YFR016C (Uncharacterized protein YFR016C), Saccharomyces cerevisiae

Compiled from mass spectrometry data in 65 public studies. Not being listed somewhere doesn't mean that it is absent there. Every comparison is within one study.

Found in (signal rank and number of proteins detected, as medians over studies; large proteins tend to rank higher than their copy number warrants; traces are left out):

• colonies	rank 700 of 2500 (1 study)
• meiotic cells	rank 1000 of 2600 (1 study)
• cultured cells	rank 1400 of 3400 (57 studies, middle half 970 to 1800)

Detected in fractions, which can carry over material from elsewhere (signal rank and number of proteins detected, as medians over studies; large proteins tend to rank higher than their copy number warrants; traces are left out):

• cultured cells, soluble fraction	rank 630 of 2100 (1 study)
• cultured cells, crude membranes	rank 1000 of 3500 (1 study)

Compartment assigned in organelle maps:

• cytosol	yeast cells

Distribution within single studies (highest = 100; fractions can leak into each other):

• fractions of cultured cells: whole 100, crude membranes 33, carbonate-washed membranes 12, ER membranes, Rtn1 immunoisolation 7
• fractions of cultured cells: 100 kDa filter retentate 100, 50 kDa filter retentate 72, 30 kDa filter retentate 39
• fractions of cultured cells: cytosol 100, 1,000 g pellet 14, 78,000 g pellet 14, 24,000 g pellet 6, down to 12,000 g pellet 4

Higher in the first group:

• wild-type Saccharomyces cerevisiae cells grown in SCD medium; tunicamycin (4 h) vs untreated: 2-fold (n=4)
• Saccharomyces cerevisiae cells; Hsf1 depletion with Msn2/Msn4 deletion vs wild type, at 42 °C for 60 min: 1.8-fold (n=3)
• haploid Saccharomyces cerevisiae cells grown in SCD medium; prior heat shock vs no heat shock, 1 h glucose starvation: 1.9-fold (n=4)

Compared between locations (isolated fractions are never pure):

• Saccharomyces cerevisiae cells expressing Elo3 bait grown in SCD complete medium; Elo3-isolated ER membranes vs whole cell lysate: 6-fold lower (n=3)
• Saccharomyces cerevisiae cells expressing Rtn1 bait grown in SCD complete medium; Rtn1-isolated ER membranes vs whole cell lysate: 6.2-fold lower (n=3)

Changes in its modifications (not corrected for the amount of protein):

• S101 phosphorylation (P43597): Saccharomyces cerevisiae cells grown in SD medium; 8 days of starvation vs exponential growth, both untreated: 14-fold higher (n=3)
• S101 phosphorylation (P43597): Saccharomyces cerevisiae BY4741 cells; starvation vs exponential growth: 2.2-fold higher (n=2)
• S102 phosphorylation (P43597): Saccharomyces cerevisiae wild-type cells grown in synthetic dextrose complete medium; nitrogen starvation vs exponential growth, wild type: 1.7-fold lower (n=6)
• S180 phosphorylation (P43597): Saccharomyces cerevisiae BY4741 cells; starvation vs exponential growth: 6.2-fold lower (n=2)
• S201 phosphorylation (P43597): Saccharomyces cerevisiae cells grown in synthetic dextrose complete medium; rapamycin for 1 h vs untreated, in npr1 deletion cells: 1.6-fold lower (n=3)
• S201 phosphorylation (P43597): Saccharomyces cerevisiae wild-type cells grown in synthetic dextrose complete medium; nitrogen starvation vs exponential growth, wild type: 1.7-fold lower (n=6)
• S202 phosphorylation (P43597): Saccharomyces cerevisiae wild-type cells grown in synthetic dextrose complete medium; nitrogen starvation vs exponential growth, wild type: 1.6-fold lower (n=6)
• S202 phosphorylation (P43597): Saccharomyces cerevisiae BY4741 cells; starvation vs exponential growth: 1.9-fold higher (n=2)
• S211 phosphorylation (P43597): Saccharomyces cerevisiae cells grown in synthetic dextrose complete medium; rapamycin for 1 h vs untreated, in npr1 deletion cells: 1.6-fold higher (n=3)
• S502 phosphorylation (P43597): Saccharomyces cerevisiae cells grown in SD medium; 8 days of starvation vs exponential growth, both untreated: quantified only in day 8 untreated (n=3)
• S502 phosphorylation (P43597): Saccharomyces cerevisiae BY4741 cells; starvation vs exponential growth: 2.6-fold higher (n=2)
• S523 phosphorylation (P43597): Saccharomyces cerevisiae cells grown in SD medium; 8 days of starvation vs exponential growth, both untreated: quantified only in day 8 untreated (n=3)
• S523 phosphorylation (P43597): Saccharomyces cerevisiae cells grown in SD medium; heat shock vs exponential growth, both untreated: quantified only in heat shock untreated (n=3)
• S523 phosphorylation (P43597): Saccharomyces cerevisiae BY4741 cells; starvation vs exponential growth: 5.7-fold higher (n=2)
• S668 phosphorylation (P43597): Saccharomyces cerevisiae cells grown in SD medium; 8 days of starvation vs exponential growth, both untreated: quantified only in day 8 untreated (n=3)
• S673 phosphorylation (P43597): Saccharomyces cerevisiae BY4741 cells; starvation vs exponential growth: 2.8-fold higher (n=2)
• S752 phosphorylation (P43597): Saccharomyces cerevisiae BY4741 cells; starvation vs exponential growth: 3-fold lower (n=2)
• S954 phosphorylation (P43597): Saccharomyces cerevisiae cells grown in synthetic dextrose complete medium; rapamycin for 1 h vs untreated, in npr1 deletion cells: 7.1-fold higher (n=3)
• S954 phosphorylation (P43597): Saccharomyces cerevisiae cells grown in SD medium; 8 days of starvation vs exponential growth, both untreated: quantified only in day 8 untreated (n=3)
• S954 phosphorylation (P43597): Saccharomyces cerevisiae wild-type cells grown in synthetic dextrose complete medium; nitrogen starvation vs exponential growth, wild type: 6.4-fold higher (n=6)
• S975 phosphorylation (P43597): Saccharomyces cerevisiae BY4741 cells; starvation vs exponential growth: 4.3-fold higher (n=2)
• T49 phosphorylation (P43597): Saccharomyces cerevisiae cells grown in synthetic dextrose complete medium; rapamycin for 1 h vs untreated, in npr1 deletion cells: 1.9-fold higher (n=3)
• T670 phosphorylation (P43597): Saccharomyces cerevisiae cells grown in SD medium; 8 days of starvation vs exponential growth, both untreated: quantified only in day 8 untreated (n=3)
• T670 phosphorylation (P43597): Saccharomyces cerevisiae BY4741 cells; starvation vs exponential growth: 9.5-fold higher (n=2)
• T847 phosphorylation (P43597): Saccharomyces cerevisiae cells grown in synthetic dextrose complete medium; rim15 deletion vs wild type, both treated with rapamycin for 1 h: 5.1-fold lower (n=3)